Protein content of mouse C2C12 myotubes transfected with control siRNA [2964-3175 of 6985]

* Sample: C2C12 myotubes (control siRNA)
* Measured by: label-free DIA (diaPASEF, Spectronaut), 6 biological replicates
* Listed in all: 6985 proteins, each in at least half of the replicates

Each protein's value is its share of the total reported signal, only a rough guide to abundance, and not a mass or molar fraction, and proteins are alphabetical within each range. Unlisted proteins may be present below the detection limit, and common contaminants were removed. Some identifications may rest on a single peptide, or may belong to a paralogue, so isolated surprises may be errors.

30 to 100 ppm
gene_name	description
1600014C10Rik	Protein C19orf12 homolog
2900026A02Rik	RIKEN cDNA 2900026A02 gene
Abhd5	1-acylglycerol-3-phosphate O-acyltransferase ABHD5
Acox1	Peroxisomal acyl-coenzyme A oxidase 1
Actr10	Actin-related protein 10
Adnp	Activity-dependent neuroprotector homeobox protein
Aip	AH receptor-interacting protein
Alad	Delta-aminolevulinic acid dehydratase
Alg10b	Dol-P-Glc:Glc(2)Man(9)GlcNAc(2)-PP-Dol alpha-1,2-glucosyltransferase
Ank2	Ankyrin-2
Ank3	Ankyrin-3
Ankhd1	Ankyrin repeat and KH domain-containing 1
Ap2s1	AP-2 complex subunit sigma
Appl1	DCC-interacting protein 13-alpha
Arf6	ADP-ribosylation factor 6
Arhgef40	Rho guanine nucleotide exchange factor 40
Arih1	E3 ubiquitin-protein ligase ARIH1
Armc6	Armadillo repeat-containing protein 6
Atp6v0a2	V-type proton ATPase 116 kDa subunit a 2
Atp6v0c	V-type proton ATPase 16 kDa proteolipid subunit c
Auh	Methylglutaconyl-CoA hydratase, mitochondrial
Bcap29	B-cell receptor-associated protein 29
Bid	BH3-interacting domain death agonist
Ca3	Carbonic anhydrase 3
Cacng6	Voltage-dependent calcium channel gamma-6 subunit
Capn3	Calpain-3
Carm1	Histone-arginine methyltransferase CARM1
Casp3	Caspase-3
Cbfb	Core-binding factor subunit beta
Ccny	Cyclin-Y
Cdk11b	Cyclin-dependent kinase 11B
Cdkn2aip	CDKN2A-interacting protein
Chmp1b1	Charged multivesicular body protein 1B1
Cisd3	CDGSH iron-sulfur domain-containing protein 3, mitochondrial
Cmc2	COX assembly mitochondrial protein 2 homolog
Cnnm4	Metal transporter CNNM4
Coa7	Cytochrome c oxidase assembly factor 7
Coasy	Bifunctional coenzyme A synthase
Cobll1	Cordon-bleu protein-like 1
Col4a1	Collagen alpha-1(IV) chain
Col8a1	Collagen alpha-1(VIII) chain
Coq7	NADPH-dependent 3-demethoxyubiquinone 3-hydroxylase, mitochondrial
Cox6a2	Cytochrome c oxidase subunit 6A2, mitochondrial
Cpe	Carboxypeptidase E
Cpne3	Copine-3
Cr1l	Complement component receptor 1-like protein
Crnkl1	Crooked neck-like protein 1
Csnk1e	Casein kinase I isoform epsilon
Ctbs	Di-N-acetylchitobiase
Cul2	Cullin-2
Cul5	Cullin-5
Cyp20a1	Cytochrome P450 20A1
Ddi2	Protein DDI1 homolog 2
Ddx27	Probable ATP-dependent RNA helicase DDX27
Ddx51	ATP-dependent RNA helicase DDX51
Diaph1	Protein diaphanous homolog 1
Dmac2	Distal membrane-arm assembly complex protein 2
Dmac2l	ATP synthase subunit s, mitochondrial
Dnm1	Dynamin-1
Dnmt1	DNA (cytosine-5)-methyltransferase 1
Dut	Deoxyuridine 5'-triphosphate nucleotidohydrolase
Eif2d	Eukaryotic translation initiation factor 2D
Eps15	Epidermal growth factor receptor substrate 15
Erc1	ELKS/Rab6-interacting/CAST family member 1
Ergic2	Endoplasmic reticulum-Golgi intermediate compartment protein 2
Exoc4	Exocyst complex component 4
Exoc8	Exocyst complex component 8
Exosc8	Exosome complex component RRP43
Fam241b	Protein FAM241B
Frg1	Protein FRG1
Galnt7	N-acetylgalactosaminyltransferase 7
Ghdc	GH3 domain-containing protein
Gltp	Glycolipid transfer protein
Golim4	Golgi integral membrane protein 4
Gopc	Golgi-associated PDZ and coiled-coil motif-containing protein
Gramd1b	Protein Aster-B
Grwd1	Glutamate-rich WD repeat-containing protein 1
H2-K1	H-2 class I histocompatibility antigen, K-K alpha chain
Hint3	Adenosine 5'-monophosphoramidase HINT3
Hs1bp3	HCLS1-binding protein 3
Hspb3	Heat shock protein beta-3
Hspb7	Heat shock protein beta-7
Ide	Insulin-degrading enzyme
Ifi211	Interferon-activable protein 211
Igfbp7	Insulin-like growth factor-binding protein 7
Igsf3	Immunoglobulin superfamily member 3
Igsf8	Immunoglobulin superfamily member 8
Impdh1	Inosine-5'-monophosphate dehydrogenase 1
Itga6	Integrin alpha-6
Kdm1a	Lysine-specific histone demethylase 1A
Kidins220	Kinase D-interacting substrate 220
Lgals9	Galectin-9
Lmbrd1	Lysosomal cobalamin transport escort protein LMBD1
Lrrfip2	Leucine-rich repeat flightless-interacting protein 2
Lsg1	Large subunit GTPase 1 homolog
Lypla2	Acyl-protein thioesterase 2
Map2k1	Dual specificity mitogen-activated protein kinase kinase 1
Mdp1	Magnesium-dependent phosphatase 1
Mest	Mesoderm-specific transcript protein
Mindy1	Ubiquitin carboxyl-terminal hydrolase MINDY-1
Mmaa	Methylmalonic aciduria type A homolog, mitochondrial
Mpp1	55 kDa erythrocyte membrane protein
Mpv17	Mitochondrial inner membrane protein Mpv17
Mrpl17	Large ribosomal subunit protein bL17m
Mrpl34	Large ribosomal subunit protein bL34m
Mrps15	Small ribosomal subunit protein uS15m
Mrps18c	Small ribosomal subunit protein bS18m
Mrps25	Small ribosomal subunit protein mS25
Mul1	Mitochondrial ubiquitin ligase activator of NFKB 1
Naa20	N-alpha-acetyltransferase 20
Ndrg1	Protein NDRG1
Ndufaf7	Protein arginine methyltransferase NDUFAF7, mitochondrial
Nherf2	Na(+)/H(+) exchange regulatory cofactor NHE-RF2
Nip7	60S ribosome subunit biogenesis protein NIP7 homolog
Nol11	Nucleolar protein 11
Npnt	Nephronectin
Nudcd1	NudC domain-containing protein 1
Nudt2	Bis(5'-nucleosyl)-tetraphosphatase [asymmetrical]
Nup188	Nucleoporin NUP188
Nup214	Nuclear pore complex protein Nup214
Oxsm	3-oxoacyl-[acyl-carrier-protein] synthase, mitochondrial
P3h4	Endoplasmic reticulum protein SC65
Pcbp4	Poly(rC)-binding protein 4
Pcdh18	Protocadherin 18
Pde12	2',5'-phosphodiesterase 12
Pfas	Phosphoribosylformylglycinamidine synthase
Pgap1	GPI inositol-deacylase
Pgpep1	Pyroglutamyl-peptidase 1
Pip4k2b	Phosphatidylinositol 5-phosphate 4-kinase type-2 beta
Pisd	Phosphatidylserine decarboxylase proenzyme, mitochondrial
Plpp3	Phospholipid phosphatase 3
Plxna1	Plexin-A1
Pomgnt1	Protein O-linked-mannose beta-1,2-N-acetylglucosaminyltransferase 1
Pop1	Processing of 1, ribonuclease P/MRP family, (S. cerevisiae)
Ppp1r10	Serine/threonine-protein phosphatase 1 regulatory subunit 10
Ppp1r12b	Protein phosphatase 1 regulatory subunit 12B
Ppp4c	Serine/threonine-protein phosphatase 4 catalytic subunit
Pptc7	Protein phosphatase PTC7 homolog
Ptgr2	Prostaglandin reductase 2
Ptprk	Receptor-type tyrosine-protein phosphatase kappa
Ptprs	Receptor-type tyrosine-protein phosphatase S
Pum2	Pumilio homolog 2
Qrich1	Glutamine-rich protein 1
Qrsl1	Glutamyl-tRNA(Gln) amidotransferase subunit A, mitochondrial
Rab11fip5	Rab11 family-interacting protein 5
Rab3a	Ras-related protein Rab-3A
Rabl6	Rab-like protein 6
Rad50	DNA repair protein RAD50
Raver1	Ribonucleoprotein PTB-binding 1
Rbm20	RNA-binding protein 20
Rbm24	RNA-binding protein 24
Rbm26	RNA-binding protein 26
Rbmxl1	RNA binding motif protein, X-linked-like-1
Reps1	RalBP1-associated Eps domain-containing protein 1
Rhog	Rho-related GTP-binding protein RhoG
Rida	2-iminobutanoate/2-iminopropanoate deaminase
Rmnd5a	E3 ubiquitin-protein ligase RMND5A
Rnf126	E3 ubiquitin-protein ligase RNF126
Rp2	Protein XRP2
Rsl24d1	Probable ribosome biogenesis protein RLP24
Sap30l	Histone deacetylase complex subunit SAP30L
Scn5a	Sodium channel protein type 5 subunit alpha
Sdhaf2	Succinate dehydrogenase assembly factor 2, mitochondrial
Sf3b6	Splicing factor 3B subunit 6
Sgsh	Heparan N-sulfatase
Sh3bgrl3	SH3 domain-binding glutamic acid-rich-like protein 3
Sil1	Nucleotide exchange factor SIL1
Slc11a2	Natural resistance-associated macrophage protein 2
Sltm	SAFB-like transcription modulator
Smim8	Small integral membrane protein 8
Sms	Spermine synthase
Snrnp27	U4/U6.U5 small nuclear ribonucleoprotein 27 kDa protein
Spats2	Spermatogenesis-associated serine-rich protein 2
Spns1	Protein spinster homolog 1
Spsb2	SPRY domain-containing SOCS box protein 2
Srsf11	Serine and arginine-rich-splicing factor 11
Ssbp3	Single-stranded DNA-binding protein 3
St3gal1	CMP-N-acetylneuraminate-beta-galactosamide-alpha-2,3-sialyltransferase 1
Stam2	Signal transducing adapter molecule 2
Stx5	Syntaxin-5
Tanc2	Protein TANC2
Taok1	Serine/threonine-protein kinase TAO1
Taok3	Serine/threonine-protein kinase TAO3
Tapt1	Transmembrane anterior posterior transformation protein 1
Tbc1d1	TBC1 domain family member 1
Tbcb	Tubulin-folding cofactor B
Tbl1xr1	F-box-like/WD repeat-containing protein TBL1XR1
Tcea1	Transcription elongation factor A protein 1
Them6	Protein THEM6
Timm23	Mitochondrial import inner membrane translocase subunit Tim23
Tmem160	Transmembrane protein 160
Tmem205	Transmembrane protein 205
Tmem9b	Transmembrane protein 9B
Top2a	DNA topoisomerase 2-alpha
Triap1	TP53-regulated inhibitor of apoptosis 1
Trmt5	tRNA (guanine(37)-N(1))-methyltransferase
Trmu	Mitochondrial tRNA-specific 2-thiouridylase 1
Ubac2	Ubiquitin-associated domain-containing protein 2
Ubl5	Ubiquitin-like protein 5
Ubxn1	UBX domain-containing protein 1
Uprt	Uracil phosphoribosyltransferase homolog
Usp47	Ubiquitin carboxyl-terminal hydrolase 47
Vamp2	Vesicle-associated membrane protein 2
Vps13a	Intermembrane lipid transfer protein VPS13A
Vps16	Vacuolar protein sorting-associated protein 16 homolog
Wdr12	Ribosome biogenesis protein WDR12
Wdr44	WD repeat-containing protein 44
Wdr82	WD repeat-containing protein 82
Wipi1	WD repeat domain phosphoinositide-interacting protein 1
Zc3h4	Zinc finger CCCH domain-containing protein 4
Zdhhc21	Palmitoyltransferase ZDHHC21
Zranb2	Zinc finger Ran-binding domain-containing protein 2